# SM 18:1;O2/24:4

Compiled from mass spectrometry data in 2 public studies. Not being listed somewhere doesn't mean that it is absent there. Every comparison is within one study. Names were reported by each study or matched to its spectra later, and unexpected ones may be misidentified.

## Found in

blood serum (Mus musculus) [1 study]
liver (Mus musculus) [1 study]
brain (Mus musculus) [1 study]